Streptococcus pneumoniae BHN100 in nasal-fluid-like metal medium versus standard defined medium

Strain BHN100 was grown to exponential phase either in a standard chemically defined medium or in the same medium with transition metal concentrations matched to those measured in human nasal fluid, which include more iron. Whole-cell proteomes were compared by label-free quantification against the TIGR4 reference. Pneumococci import manganese through the PsaBCA transporter and iron through several ABC transporters, and they regulate both closely.

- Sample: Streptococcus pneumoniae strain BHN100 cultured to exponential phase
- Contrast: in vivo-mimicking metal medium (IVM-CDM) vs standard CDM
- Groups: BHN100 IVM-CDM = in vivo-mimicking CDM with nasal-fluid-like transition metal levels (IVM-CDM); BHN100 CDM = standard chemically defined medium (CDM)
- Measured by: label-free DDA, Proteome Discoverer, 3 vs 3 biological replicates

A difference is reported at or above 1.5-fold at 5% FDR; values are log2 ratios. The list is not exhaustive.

Of 1117 proteins tested, 93 were higher and 107 lower in “BHN100 IVM-CDM” than in “BHN100 CDM”.

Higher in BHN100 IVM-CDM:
sp_2136 (choline binding protein PcpA): +5.6; psaA (Manganese ABC transporter substrate-binding lipoprotein PsaA): +5.2; sp_1648 (manganese ABC transporter ATP-binding protein): +4.5; SP_1572 (non-heme iron-containing ferritin): +4.1; pyrK (Dihydroorotate dehydrogenase B (NAD(+)), electron transfer subunit): +3.6; SP_0641 (serine protease): +3.4; sp_1185 (PTS system lactose-specific transporter subunit IIBC): +2.9; SP_1429 (U32 family peptidase): +2.5; adhE (Aldehyde-alcohol dehydrogenase): +2.4; SP_1157 (voltage-gated chloride channel family protein): +2.1; SP_0203 (30S ribosomal protein S10): +1.9; SP_1805 (UPF0337 protein SP_1805): +1.7; SP_0987 (Lysozyme): +1.7; anotationx21 (namex21): +1.6; SP_1471 (oxidoreductase): +1.6; sp_0980 (O-methyltransferase): +1.5; sp_1002 (adhesion lipoprotein): +1.5; SP_0577 (PTS system beta-glucosides-specific transporter subunit IIABC): +1.5; SP_0606 (oxidoreductase): +1.5; SP_1472 (oxidoreductase): +1.3; pdxT (Pyridoxal 5'-phosphate synthase subunit PdxT): +1.3; SP_1003 (Pneumococcal histidine triad protein B): +1.2; yidC2 (Membrane protein insertase YidC 2): +1.2.
sp_0117 (surface protein A): +1.2; SP_0667 (choline-binding protein): +1.2; SP_1004 (Pneumococcal histidine triad protein E): +1.2; SP_1545 (Cell wall elongation regulator TseB-like domain-containing protein): +1.1; SP_2226 (Uncharacterized protein): +1.1; aliB (Oligopeptide-binding protein AliB): +1.1; sp_1662 (hypothetical protein): +1.1; carA (Carbamoyl phosphate synthase small chain): +1.1; msrAB2 (Peptide methionine sulfoxide reductase MsrA/MsrB 2): +1.1; whiA (Probable cell division protein WhiA): +1.1; rpmG3 (Large ribosomal subunit protein bL33C): +1.0; sp_0048 (phosphoribosylglycinamide formyltransferase (EC:2.1.2.2)): +1.0; rpsQ (Small ribosomal subunit protein uS17): +1.0; sp_0335 (cell division protein FtsL): +1.0; sp_0749 (branched-chain amino acid ABC transporter substrate-binding protein): +0.9; ilvD (Dihydroxy-acid dehydratase): +0.9; SP_1901 (Uncharacterized RNA methyltransferase SP_1901): +0.9; SP_0801 (Peptidase, U32 family): +0.9; walR (Transcriptional regulatory protein WalR): +0.9; sp_0006 (transcription-repair coupling factor): +0.9; pvaA (Pneumococcal vaccine antigen A): +0.9; SP_1774 (transcriptional regulator): +0.9; sp_1279 (endonuclease III): +0.9.
aliA (Oligopeptide-binding protein AliA): +0.8; carB (Carbamoyl phosphate synthase large chain): +0.8; rnhC (Ribonuclease HIII): +0.8; SP_1264 (Conserved domain protein): +0.8; sp_1286 (uracil permease): +0.8; SP_0770 (ABC transporter ATP-binding protein): +0.8; NrdH-redoxin (namex1155): +0.8; SP_0149 (D-Methionin-Transportsystem Substrat-bindendes Protein): +0.7; SP_1804 (general stress protein 24): +0.7; sp_1205 (geranyltranstransferase): +0.7; rpsN (Small ribosomal subunit protein uS14): +0.7; SP_0866 (DUF3272 domain-containing protein): +0.7; pcsB (Peptidoglycan hydrolase PcsB): +0.7; SP_1069 (ABC transporter substrate-binding protein): +0.7; SP_1272 (polysaccharide biosynthesis protein): +0.7; SP_1710 (nitroreductase): +0.7; spuA (Pullulanase A): +0.7; SP_0191 (SP-0191-like C-terminal domain-containing protein): +0.7; SP_0822 (Uncharacterized protein): +0.7; SP_0742 (DegV domain-containing protein SP_0742): +0.7; sp_2173 (dltD protein): +0.7; sp_0046 (amidophosphoribosyltransferase (EC:2.4.2.14)): +0.7; rpsU (Small ribosomal subunit protein bS21): +0.7.
sp_0054 (phosphoribosylaminoimidazole carboxylase ATPase subunit (EC:4.1.1.21)): +0.7; SP_1226 (sensory box sensor histidine kinase): +0.7; aroE (Shikimate dehydrogenase (NADP(+))): +0.7; SP_0580 (acetyltransferase): +0.7; pyrR (Bifunctional protein PyrR): +0.6; trpD (Anthranilate phosphoribosyltransferase): +0.6; SP_0946 (S1 motif domain-containing protein): +0.6; rpoZ (DNA-directed RNA polymerase subunit omega): +0.6; sp_x1177 (anotationx1177): +0.6; SP_1230 (phosphopantothenate--cysteine ligase): +0.6; sp_0421 (3-ketoacyl-ACP reductase (EC:1.1.1.1)): +0.6; SP_1802 (Alkaline shock response membrane anchor protein AmaP): +0.6; purM (Phosphoribosylformylglycinamidine cyclo-ligase): +0.6; tsf (Elongation factor Ts): +0.6; metE (5-methyltetrahydropteroyltriglutamate--homocysteine methyltransferase): +0.6; ponA (Penicillin-binding protein 1A): +0.6; rnz (Ribonuclease Z): +0.6; rpmD (Large ribosomal subunit protein uL30): +0.6; SP_2231 (ABC transporter permease): +0.6; ung (Uracil-DNA glycosylase): +0.6; infC (Translation initiation factor IF-3): +0.6; sp_2010 (penicillin-binding protein 2A): +0.6; SP_0673 (Cystathionine beta-lyase): +0.6.
rplP (Large ribosomal subunit protein uL16): +0.6.

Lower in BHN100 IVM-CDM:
SP_1871 (iron-compound ABC transporter ATP-binding protein): -4.6; sp_0626 (branched-chain amino acid transport system II carrier protein): -4.2; SP_1872 (iron-compound ABC transporter iron-compound-binding protein): -3.9; pyrDB (Dihydroorotate dehydrogenase B (NAD(+)), catalytic subunit): -3.6; malC (Maltodextrin transport system permease protein MalC): -3.2; SP_1578 (Methyltransferase): -2.8; trhO (tRNA uridine(34) hydroxylase): -2.2; SP_2021 (glycosyl hydrolase): -2.1; SP_2000 (DNA-binding response regulator): -2.1; tpx (Thiol peroxidase): -2.0; SP_0204 (acetyltransferase): -1.7; sodA (Superoxide dismutase [Mn]): -1.7; SP_1634 (Lipase): -1.5; sp_0600 (ABC transporter ATP-binding protein): -1.5; SP_1111 (DUF2179 domain-containing protein): -1.4; SP_0869 (class-V aminotransferase): -1.3; SP_0338 (ATP-dependent Clp protease ATP-binding subunit): -1.3; sp_0459 (formate acetyltransferase): -1.3; SP_0083 (DNA-binding response regulator): -1.3; SP_0867 (ABC transporter ATP-binding protein): -1.2; SP_0974 (preprotein translocase subunit SecG): -1.2; sp_x1750 (anotationx1750): -1.2; sp_0603 (DNA-binding response regulator VncR): -1.2; SP_1646 (metallo-beta-lactamase superfamily protein): -1.1; SP_0159 (Nramp family metal ion transporter): -1.1; sp_0977 (tellurite resistance protein TehB): -1.1; SP_0871 (intein-containing protein): -1.1; SP_0075 (phosphorylase Pnp/Udp family protein): -1.1; SP_0887 (type I restriction-modification system subunit S): -1.1; SP_2054 (DNA binding protein): -1.1.
SP_0731 (Conserved domain protein): -1.0; SP_1714 (GntR family transcriptional regulator): -1.0; SP_1162 (dihydrolipoamide acetyltransferase): -1.0; SP_0868 (FeS assembly protein SufD): -1.0; sp_0599 (transmembrane protein Vexp1): -1.0; SP_1653 (ABC transporter ATP-binding protein): -1.0; ruvA (Holliday junction branch migration complex subunit RuvA): -1.0; SP_0145 (Transporter, major facilitator family protein): -1.0; SP_1357 (ABC transporter ATP-binding protein/permease): -1.0; proB (Glutamate 5-kinase): -1.0; sp_0726 (phosphomethylpyrimidine kinase (EC:2.7.4.7)): -0.9; spxB (Pyruvate oxidase): -0.9; sp_1499 (bacterocin transport accessory protein): -0.9; SP_2239 (serine protease): -0.9; SP_0182 (methylcrotonoyl-CoA carboxylase): -0.9; SP_2073 (ABC transporter ATP-binding protein/permease): -0.9; SP_0192 (UPF0297 protein SP_0192): -0.9; SP_1502 (amino acid ABC transporter permease): -0.9; SP_2096 (N-acetyldiaminopimelate deacetylase): -0.9; SP_1505 (Membrane protein): -0.8; sp_0601 (transmembrane protein Vexp3): -0.8; SP_1546 (conserved_domain_protein): -0.8; SP_1164 (acetoin dehydrogenase, E1 component subunit alpha): -0.8; glgB (1,4-alpha-glucan branching enzyme GlgB): -0.8; SP_0197 (dihydrofolate synthetase): -0.8; H-INV:HIT000015463: -0.8; malD (Maltodextrin transport system permease protein MalD): -0.8; dapH (2,3,4,5-tetrahydropyridine-2,6-dicarboxylate N-acetyltransferase): -0.8; fmt (Methionyl-tRNA formyltransferase): -0.8; sp_1458 (thioredoxin reductase): -0.8.
SP_1799 (LacI family transcriptional regulator): -0.8; SP_1160 (lipoate-protein ligase): -0.8; aroB (3-dehydroquinate synthase): -0.8; SP_0791 (aldo/keto reductase): -0.8; SP_1163 (acetoin dehydrogenase, E1 component subunit beta): -0.8; zwf (Glucose-6-phosphate 1-dehydrogenase): -0.8; SP_2156 (SPFH_domain/Band_7_family): -0.8; sulD (Bifunctional folate synthesis protein): -0.8; ndk (Nucleoside diphosphate kinase): -0.7; trmFO (Methylenetetrahydrofolate--tRNA-(uracil-5-)-methyltransferase TrmFO): -0.7; SP_1025 (Nucleoid-associated bacterial family protein): -0.7; sp_0035 (aromatic amino acid aminotransferase): -0.7; SP_0912 (ABC transporter ATP-binding protein): -0.7; rnhB (Ribonuclease HII): -0.7; SP_1996 (universal stress protein): -0.7; SP_2028 (phosphotyrosine protein phosphatase): -0.7; aroC (Chorismate synthase): -0.7; SP_1925 (Uncharacterized protein): -0.7; SP_1588 (pyridine nucleotide-disulfide oxidoreductase): -0.7; SP_1161 (acetoin dehydrogenase complex, E3 component, dihydrolipoamide dehydrogenase): -0.7; SP_0267 (Oxidoreductase): -0.7; SP_0939 (DUF1706 domain-containing protein): -0.7; SP_1501 (amino acid ABC transporter ATP-binding protein): -0.7; sp_2206 (ribosomal subunit interface protein): -0.7; SP_0782 (Transcriptional coactivator p15 (PC4) C-terminal domain-containing protein): -0.7; sp_0253 (glycerol dehydrogenase (EC:1.1.1.6)): -0.7; sp_1367 (licD3 protein): -0.7; sp_0784 (glutathione reductase (EC:1.8.1.7)): -0.6; SP_0247 (transcriptional regulator): -0.6; SP_1575 (DnaB/C C-terminal domain-containing protein): -0.6.
SP_1716 (ABC-2 type transporter transmembrane domain-containing protein): -0.6; SP_1700 (phospho-2-dehydro-3-deoxyheptonate aldolase (EC:2.5.1.54)): -0.6; SP_1341 (ABC transporter ATP-binding protein): -0.6; sp_1373 (prephenate dehydrogenase (EC:1.3.1.12)): -0.6; SP_1633 (DNA-binding response regulator): -0.6; fructokinase: -0.6; SP_2193 (DNA-binding response regulator): -0.6; SP_0158 (Putative NrdI-like protein): -0.6; SP_1027 (Extracellular protein): -0.6; lgt (Phosphatidylglycerol--prolipoprotein diacylglyceryl transferase): -0.6; sp_0723 (hypothetical protein): -0.6; rimP (Ribosome maturation factor RimP): -0.6; SP_1067 (cell division protein FtsW): -0.6; malQ (4-alpha-glucanotransferase): -0.6; SP_1598 (phosphomethylpyrimidine kinase (EC:2.7.4.7)): -0.6; sp_0722 (transcriptional activator TenA): -0.6; SP_2064 (HAD superfamily hydrolase): -0.6.

The manganese uptake lipoprotein PsaA and its ATPase (sp_1648) rise more than twentyfold, and ferritin also increases. The iron-compound ABC transporter SP_1871–SP_1872 and manganese superoxide dismutase fall, which fits a shift in the manganese and iron supply. Several surface proteins, including PcpA, the histidine triad proteins PhtB and PhtE, and the adhesion lipoprotein sp_1002, are also higher in the nasal-like medium.